== Homo sapiens SEL1L – Protein sel-1 homolog 1 (entries 1 to 274 of 822) ==

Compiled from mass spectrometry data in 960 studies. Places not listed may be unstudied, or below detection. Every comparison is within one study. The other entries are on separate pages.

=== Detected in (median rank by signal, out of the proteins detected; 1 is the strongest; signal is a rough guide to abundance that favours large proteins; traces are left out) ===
• 2-cell embryo [rank 510 of 6100 (1 study)]
• NCI-H929 cells [rank 670 of 8500 (1 study)]
• germinal vesicle oocytes [rank 570 of 6000 (1 study)]
• bile duct [rank 540 of 4600 (1 study)]
• oocytes [rank 360 of 1900 (1 study)]
• 3D bone model [rank 500 of 3300 (1 study)]
• SCaBER cells [rank 640 of 5400 (1 study)]
• KMS-34 cells [rank 610 of 4700 (1 study)]
• pelvis bone marrow [rank 690 of 5500 (1 study)]
• vertebra bone marrow [rank 780 of 5400 (1 study)]
• synovial membrane [rank 900 of 7000 (1 study)]
• OV231 cells [rank 970 of 7200 (1 study)]
• AMO-1 cells [rank 830 of 5300 (1 study)]
• cultured cancer cells [rank 1100 of 8300 (1 study)]
• TT cells [rank 1100 of 8100 (1 study)]
• Hs 578T cells [rank 950 of 5800 (1 study)]
• blastocyst [rank 950 of 5800 (1 study)]
• Hep3B2.1-7 cells [rank 1000 of 6600 (1 study)]
• HepAD38 cells [rank 880 of 4400 (1 study)]
• TEX cells [rank 1100 of 6800 (1 study)]
• liver spheroids [rank 810 of 3600 (2 studies, 790 to 830)]
• MRC-5 cells (Homo sapiens with Simian adenovirus Y25 with Severe acute respiratory syndrome coronavirus 2) [rank 1000 of 5900 (1 study)]
• pancreas [rank 810 of 3600 (6 studies, 570 to 3700)]
• cultured adipocytes [rank 1100 of 6000 (1 study)]
• D283 Med cells [rank 1400 of 9600 (1 study)]
• HBLAK cells [rank 680 of 2400 (1 study)]
• PEO1 cells [rank 1100 of 6300 (1 study)]
• hepatic stellate cells [rank 1100 of 6400 (1 study)]
• RC-K8 cells [rank 1300 of 7800 (1 study)]
• valve interstitial cells [rank 1300 of 7600 (1 study)]
• peripheral blood AML blasts [rank 1100 of 5500 (1 study)]
• SW1463 cells [rank 1400 of 8600 (1 study)]
• astrocytes [rank 1100 of 5600 (1 study)]
• Tig120 fibroblasts [rank 920 of 3500 (1 study)]
• astrocytes (Homo sapiens with Human immunodeficiency virus 1 with Severe acute respiratory syndrome coronavirus 2) [rank 1200 of 5600 (1 study)]
• diffuse intrinsic pontine glioma cells [rank 910 of 3300 (1 study)]
• kidney tubular epithelial cells [rank 1500 of 9200 (1 study)]
• bone marrow stromal stem cells [rank 970 of 3700 (1 study)]
• astrocytes (Homo sapiens with Severe acute respiratory syndrome coronavirus 2) [rank 1200 of 5600 (1 study)]
• 1321N1 cells [rank 1700 of 11000 (1 study)]
• KYSE-270 cells [rank 1500 of 8300 (1 study)]
• JJN-3 cells [rank 1500 of 8400 (1 study)]
• BJ fibroblasts [rank 830 of 2500 (1 study)]
• OMM2.3 cells [rank 950 of 3300 (1 study)]
• MRC-5 cells [rank 1000 of 3600 (2 studies, 800 to 1200)]
• fibroblasts (Homo sapiens with human cytomegalovirus) [rank 1400 of 6600 (1 study)]
• MCF7-TR cells [rank 940 of 3100 (1 study)]
• Huh7 cells (Homo sapiens with MERS coronavirus) [rank 1400 of 6900 (1 study)]
• proximal tubular epithelial cells [rank 1400 of 6400 (1 study)]
• NUGC-4 cells [rank 830 of 2300 (1 study)]
• Calu-3 cells [rank 1500 of 7400 (2 studies, 1200 to 1800)]
• RPMI-8226 cells [rank 1400 of 6200 (2 studies, 1300 to 1400)]
• midbrain organoids [rank 1400 of 6300 (1 study)]
• cortical organoids [rank 1200 of 4800 (3 studies, 1200 to 1500)]
• fibroblasts (Homo sapiens with Human betaherpesvirus 5) [rank 1400 of 6900 (1 study)]
• dentate gyrus [rank 1200 of 4900 (1 study)]
• metastatic pancreatic ductal adenocarcinoma tumor [rank 1500 of 7000 (1 study)]
• COR-L24 cells [rank 1600 of 8500 (1 study)]
• exocrine pancreas [rank 1400 of 5800 (2 studies, 1300 to 1400)]
• iPSC-derived cardioids [rank 1200 of 4600 (1 study)]
• placenta barrier model [rank 1500 of 7000 (1 study)]
• MCF7 and T47D cells [rank 1600 of 7400 (1 study)]
• articular chondrocytes [rank 1500 of 7200 (1 study)]
• LM2 cells [rank 1600 of 7400 (1 study)]
• iPSC-derived neural cells [rank 1700 of 8300 (1 study)]
• Huh7 cells (Homo sapiens with SARS coronavirus) [rank 1500 of 6500 (1 study)]
• UPMM2 cells [rank 1000 of 3000 (1 study)]
• GAMG cells [rank 1600 of 7000 (2 studies, 1200 to 2000)]
• skin tumor [rank 1500 of 6500 (1 study)]
• urothelial tumor cells [rank 1100 of 3700 (1 study)]
• THP-1 macrophages (Homo sapiens with Vaccinia virus) [rank 1600 of 7200 (1 study)]
• iPSC-derived astrocytes (Homo sapiens with JC polyomavirus) [rank 1600 of 7600 (1 study)]
• SaOS-2 cells [rank 1600 of 7000 (1 study)]
• liver sinusoidal endothelial cells [rank 1600 of 6800 (1 study)]
• A673 cells [rank 1500 of 5900 (2 studies, 810 to 2100)]
• MKN45 cells [rank 960 of 2400 (1 study)]
• hTERT-BJ-5ta fibroblasts [rank 930 of 2300 (1 study)]
• N/TERT-1 keratinocytes [rank 1600 of 6900 (1 study)]
• HCCLM3 cells [rank 1500 of 5800 (1 study)]
• bone marrow plasma cells [rank 1400 of 4900 (2 studies, 400 to 2400)]
• skull bone marrow [rank 1300 of 4300 (1 study)]
• MM6 cells [rank 1500 of 5900 (1 study)]
• subcutaneous adipose tissue [rank 1300 of 3900 (3 studies, 1100 to 2200)]
• myospheres [rank 990 of 2500 (1 study)]
• iPSC-derived neuronal cells [rank 1800 of 7600 (1 study)]
• SNU-423 cells [rank 1600 of 6600 (1 study)]
• OVCAR-3 cells [rank 1900 of 8700 (2 studies, 920 to 2800)]
• pancreatic neuroendocrine neoplasm [rank 1700 of 7000 (1 study)]
• thoracic aorta [rank 1700 of 6800 (1 study)]
• Calu-3 cells (Homo sapiens with Severe acute respiratory syndrome coronavirus 2) [rank 1800 of 7400 (4 studies, 1100 to 2500)]
• Mono-Mac-6 cells [rank 1600 of 6000 (1 study)]
• SK-MEL-28 cells [rank 2100 of 11000 (1 study)]
• SU.86.86 cells [rank 1800 of 7900 (1 study)]
• intestinal epithelial cell monolayers [rank 1500 of 5500 (1 study)]
• placental villi [rank 1200 of 3200 (1 study)]
• mesangial cells [rank 1700 of 6800 (1 study)]
• intestine [rank 1100 of 2600 (1 study)]
• HLE-B3 cells [rank 1400 of 4600 (1 study)]
• HFE145 cells [rank 1000 of 2400 (1 study)]
• pericytes [rank 1700 of 6500 (1 study)]
• organotypic epidermis [rank 1800 of 6700 (1 study)]
• placenta [rank 970 of 2000 (2 studies, 860 to 1100)]
• muscle-tendon tissue [rank 1200 of 3000 (1 study)]
• skeletal muscle myotubes [rank 1300 of 3400 (2 studies, 830 to 1700)]
• DU145 cells [rank 1700 of 6200 (2 studies, 690 to 2700)]
• LS180 cells [rank 2300 of 11000 (1 study)]
• H4 cells [rank 1600 of 5100 (1 study)]
• PNT1A cells [rank 1600 of 5300 (1 study)]
• hepatocytes [rank 1300 of 3500 (7 studies, 950 to 2400)]
• liver metastasis [rank 1900 of 7000 (1 study)]
• mature monocyte-derived dendritic cells (Homo sapiens with human herpesvirus 1) [rank 1400 of 3800 (1 study)]
• T47D cells [rank 1500 of 4600 (6 studies, 870 to 1900)]
• MDA-MB-435 cells [rank 1000 of 2000 (1 study)]
• A549 cells (Homo sapiens with Human adenovirus C serotype 5) [rank 1700 of 5600 (1 study)]
• fibroblasts (Homo sapiens with Murine respirovirus) [rank 1900 of 7300 (1 study)]
• PSN1 cells [rank 2100 of 8900 (1 study)]
• OCI-AML2 cells [rank 1500 of 4400 (2 studies, 860 to 2100)]
• CD8+ CAR-T cells [rank 1800 of 6400 (1 study)]
• iPSC-derived endothelial cells [rank 1900 of 6700 (1 study)]
• ML-2 cells [rank 1700 of 5800 (1 study)]
• OECM-1 cells [rank 1900 of 6700 (1 study)]
• ME-1 cells [rank 1700 of 5800 (1 study)]
• MM.1S cells [rank 1700 of 5600 (6 studies, 1100 to 2900)]
• A549 cells (Homo sapiens with Influenza A virus) [rank 1900 of 7100 (4 studies, 1800 to 2500)]
• AsPC-1 cells [rank 1900 of 6700 (1 study)]
• embryoid bodies [rank 2300 of 9500 (1 study)]
• monocyte-derived mature dendritic cells (Homo sapiens with Human alphaherpesvirus 1) [rank 1500 of 3900 (1 study)]
• LNCaP cells [rank 1800 of 6000 (7 studies, 1100 to 4100)]
• urothelial tumoroids [rank 1400 of 3800 (1 study)]
• hepatocyte spheroids [rank 1300 of 3200 (3 studies, 1300 to 1400)]
• enteroids [rank 1900 of 6300 (1 study)]
• mature monocyte-derived dendritic cells (Homo sapiens with human herpesvirus 2) [rank 1500 of 3800 (1 study)]
• pancreatic tumor [rank 2200 of 8200 (2 studies, 1800 to 2500)]
• PC-3 cells [rank 1800 of 5800 (10 studies, middle half 1200 to 2500)]
• Merkel cell carcinoma xenograft tumor (Homo sapiens with Mus musculus) [rank 2500 of 11000 (1 study)]
• placental villi (Homo sapiens with Zika virus) [rank 1400 of 3200 (1 study)]
• DAOY cells [rank 2000 of 7000 (1 study)]
• NCI-H660 cells [rank 2300 of 9500 (1 study)]
• UPMM3 cells [rank 1400 of 3200 (1 study)]
• A549-hACE2 cells [rank 2000 of 6700 (1 study)]
• OVCAR-8 cells [rank 1900 of 6300 (2 studies, 1800 to 2000)]
• granulosa cells [rank 1500 of 4000 (4 studies, 760 to 1700)]
• HepG2 cells [rank 1900 of 6000 (20 studies, middle half 1500 to 2600)]
• peripheral blood leukemia cells [rank 1800 of 5600 (3 studies, 1400 to 2000)]
• Huh7 cells (Homo sapiens with Severe acute respiratory syndrome coronavirus 2) [rank 2100 of 7600 (1 study)]
• 1BR3-hTERT cells [rank 2100 of 7400 (1 study)]
• HFF-1 cells (Homo sapiens with Human betaherpesvirus 5) [rank 1700 of 5100 (1 study)]
• pancreatic islets [rank 1700 of 4700 (3 studies, 950 to 2100)]
• PLB-985 cells [rank 1900 of 5900 (1 study)]
• Huh7 cells [rank 2100 of 7200 (11 studies, middle half 1500 to 2500)]
• monocyte-derived macrophages [rank 1600 of 4300 (9 studies, middle half 1200 to 1800)]
• CD4+ CAR-T cells [rank 1800 of 5100 (1 study)]
• monocyte-derived mature dendritic cells (Homo sapiens with Human alphaherpesvirus 2) [rank 1500 of 3900 (1 study)]
• liver [rank 1700 of 4800 (17 studies, middle half 1500 to 2400)]
• NALM-6 cells [rank 2200 of 8100 (1 study)]
• Ewing sarcoma cells [rank 2100 of 7300 (1 study)]
• U-87 MG cells [rank 1800 of 5200 (4 studies, 1400 to 2900)]
• testis [rank 1900 of 5700 (1 study)]
• HFFF2 cells (Homo sapiens with Human betaherpesvirus 5) [rank 2100 of 6800 (1 study)]
• glioblastoma cells [rank 2000 of 6400 (5 studies, 1600 to 3200)]
• monocyte-derived mature dendritic cells [rank 1600 of 3900 (1 study)]
• colon mucosa [rank 1700 of 4600 (2 studies, 1600 to 1800)]
• HL-60 cells [rank 1900 of 5700 (3 studies, 990 to 2400)]
• iPSC-derived cortical neurons [rank 1900 of 5500 (2 studies, 850 to 2900)]
• KG-1a cells [rank 2000 of 6000 (1 study)]
• pericytes (Homo sapiens with Severe acute respiratory syndrome coronavirus 2) [rank 2100 of 6500 (1 study)]
• A549-hACE2 cells (Homo sapiens with Severe acute respiratory syndrome coronavirus 2) [rank 2100 of 6700 (1 study)]
• OV81.2 cells [rank 2200 of 7200 (1 study)]
• blood outgrowth endothelial cells [rank 2400 of 8300 (1 study)]
• adipocytes [rank 1600 of 3700 (2 studies, 1000 to 2100)]
• keratinocytes [rank 1600 of 3900 (4 studies, 1200 to 2600)]
• microglia [rank 2200 of 7200 (1 study)]
• gastric cancer cell lines [rank 2300 of 7500 (1 study)]
• Capan-2 cells [rank 1800 of 4900 (1 study)]
• NCI-H1568 cells [rank 2200 of 7200 (1 study)]
• trophectoderm stem cells [rank 1400 of 3000 (1 study)]
• bladder cancer cell lines [rank 1800 of 4900 (1 study)]
• HPAF-II cells [rank 1900 of 4900 (1 study)]
• mature monocyte-derived dendritic cells [rank 1600 of 3800 (1 study)]
• limbal epithelial stem cells [rank 1700 of 4100 (1 study)]
• bone marrow mesenchymal stem cells [rank 2000 of 5500 (2 studies, 1800 to 2200)]
• pericytes (Homo sapiens with Human immunodeficiency virus 1 with Severe acute respiratory syndrome coronavirus 2) [rank 2100 of 6500 (1 study)]
• 92-1 cells [rank 1400 of 2900 (1 study)]
• pheochromocytoma cells [rank 1600 of 3600 (1 study)]
• colorectal adenoma [rank 2100 of 6300 (2 studies, 1800 to 2400)]
• lung tumor [rank 1800 of 4700 (5 studies, 960 to 3400)]
• HepaRG cells [rank 1300 of 2200 (2 studies, 1200 to 1300)]
• osteoblasts [rank 2300 of 7100 (1 study)]
• myoblasts (Homo sapiens with Zika virus) [rank 1500 of 3300 (1 study)]
• cancer-associated fibroblasts [rank 2200 of 6700 (2 studies, 1200 to 3200)]
• acute myeloid leukemia cells [rank 1800 of 4300 (1 study)]
• mesenchymal stem cells [rank 1900 of 4800 (4 studies, 1300 to 3100)]
• HSMM-C3 cells [rank 1700 of 4100 (1 study)]
• giant cell tumor of bone cells [rank 2300 of 7000 (1 study)]
• ovarian clear cell carcinoma cells [rank 2100 of 6100 (1 study)]
• MFM223 and MDA-MB-231 cells [rank 2300 of 6900 (1 study)]
• fibroblasts [rank 2100 of 5700 (6 studies, 1600 to 2400)]
• OCI-Ly1 cells [rank 2400 of 7900 (1 study)]
• SIG-M5 cells [rank 2100 of 5800 (1 study)]
• iPSC-derived astrocytes [rank 2300 of 6800 (4 studies, 1800 to 4200)]
• MDA-MB-415 cells [rank 1700 of 4000 (1 study)]
• prostate cancer organoids [rank 2300 of 7100 (1 study)]
• SW1990 cells [rank 2300 of 7000 (1 study)]
• bronchial epithelial cells (Homo sapiens with Severe acute respiratory syndrome-related coronavirus) [rank 2000 of 5400 (1 study)]
• myoblasts [rank 1600 of 3400 (1 study)]
• BT-549 cells [rank 2300 of 7200 (2 studies, 2000 to 2700)]
• sperm [rank 1900 of 5000 (4 studies, 1500 to 2600)]
• THP-1 macrophages [rank 1900 of 4800 (8 studies, middle half 1700 to 2300)]
• OMM2.5 cells [rank 1600 of 3400 (1 study)]
• EGI-1 cells [rank 2100 of 5800 (1 study)]
• Panc 10.05 cells [rank 2100 of 5500 (1 study)]
• neutrophils [rank 1500 of 2900 (1 study)]
• thyroid gland [rank 1800 of 4100 (2 studies)]
• sonicate fluid [rank 1500 of 2700 (1 study)]
• HPNE cells [rank 2000 of 4900 (1 study)]
• brown adipocytes [rank 1500 of 3100 (1 study)]
• Kasumi-1 cells [rank 2000 of 5200 (2 studies, 1900 to 2200)]
• SEM cells [rank 2500 of 8100 (1 study)]
• synovial fibroblasts [rank 2200 of 6000 (1 study)]
• craniopharyngioma [rank 1700 of 3600 (1 study)]
• RH36 cells [rank 1800 of 4300 (1 study)]
• ARPE-19 cells [rank 2300 of 6600 (2 studies, 1500 to 3100)]
• head and neck squamous cell carcinoma tumor [rank 2700 of 9200 (1 study)]
• bronchial epithelial cells (Homo sapiens with Severe acute respiratory syndrome coronavirus 2) [rank 2100 of 5400 (1 study)]
• breast tumor [rank 1600 of 3200 (5 studies, 1000 to 3400)]
• BT-20 cells [rank 2200 of 6000 (2 studies, 2000 to 2400)]
• HFF-1 cells [rank 2000 of 4700 (4 studies, 1700 to 3000)]
• SD-1 cells [rank 2200 of 5700 (1 study)]
• LX-2 cells [rank 2400 of 7300 (2 studies, 2400 to 2500)]
• LS1034 cells [rank 2500 of 7900 (1 study)]
• Ramos cells [rank 2100 of 5500 (4 studies, 1300 to 2300)]
• lymphoblastoid cells [rank 1700 of 3600 (2 studies, 1700 to 1800)]
• A549 cells [rank 2300 of 6500 (24 studies, middle half 1900 to 2700)]
• BT-474 cells [rank 2500 of 7700 (2 studies, 2100 to 3000)]
• THP-1 cells (Homo sapiens with Semliki Forest virus) [rank 2000 of 4900 (1 study)]
• B-ALL cells [rank 1200 of 1800 (1 study)]
• NCI-H838 cells [rank 1600 of 3100 (1 study)]
• H441 cells [rank 2500 of 7700 (2 studies, 2300 to 2800)]
• HFFF-TERT fibroblasts (Homo sapiens with Human betaherpesvirus 5) [rank 2400 of 7000 (2 studies, 2400 to 2500)]
• LGG275 astrocytoma cells [rank 2100 of 5300 (1 study)]
• lentoid bodies [rank 2700 of 8700 (1 study)]
• bronchial epithelial cells [rank 2100 of 5500 (1 study)]
• primary hepatocytes [rank 2100 of 5400 (2 studies, 1800 to 2500)]
• skin fibroblasts [rank 1900 of 4300 (8 studies, middle half 1700 to 2200)]
• cultured breast cell line [rank 2400 of 6900 (1 study)]
• DKFZ-BT66 cells [rank 2200 of 5700 (1 study)]
• bone marrow mesenchymal stromal cells [rank 2000 of 4800 (2 studies, 1900 to 2100)]
• internal thoracic artery endothelial cells [rank 1600 of 3000 (1 study)]
• cartilage chondrocytes [rank 1600 of 3100 (1 study)]
• MCF-7 cells [rank 2000 of 4700 (27 studies, middle half 1400 to 2300)]
• PL-21 cells [rank 2200 of 5700 (1 study)]
• pelvis [rank 2200 of 5400 (1 study)]
• liver endothelial cells [rank 2700 of 8400 (1 study)]
• LNCaP AI cells [rank 2400 of 6700 (1 study)]
• bronchoalveolar lavage fluid [rank 2000 of 4600 (1 study)]
• kidney organoids [rank 1900 of 4200 (1 study)]
• cardiac fibroblasts [rank 1700 of 3200 (2 studies)]
• A549 cells (Homo sapiens with Influenza B virus) [rank 2200 of 5300 (1 study)]
• urinary bladder [rank 2000 of 4600 (1 study)]
• exocrine pancreas parenchyma [rank 1500 of 2500 (1 study)]
• cerebral cortex [rank 2200 of 5600 (3 studies, 2000 to 2700)]
• UT-7 cells [rank 2300 of 5900 (1 study)]
• patient-derived tumoroids [rank 2400 of 6600 (1 study)]
• MV4-11 cells [rank 2400 of 6300 (6 studies, 1800 to 3500)]
• HaCaT cells (Homo sapiens with Human alphaherpesvirus 1) [rank 2300 of 5800 (1 study)]
• SK-MEL-147 cells [rank 2700 of 8000 (1 study)]
• NB4 cells [rank 2100 of 4900 (2 studies, 2000 to 2200)]
• C-28/I2 cells [rank 1900 of 3800 (1 study)]
• CuFi-5 cells [rank 1800 of 3700 (1 study)]
• tonsil [rank 2100 of 5000 (1 study)]
• HMy2.C1R cells [rank 2600 of 7700 (1 study)]
• A549 cells (Homo sapiens with Simian adenovirus Y25 with Severe acute respiratory syndrome coronavirus 2) [rank 2400 of 6400 (1 study)]
• RKO cells [rank 2400 of 6500 (6 studies, 2000 to 2800)]
• U937 cells [rank 2300 of 5800 (5 studies, 2100 to 3200)]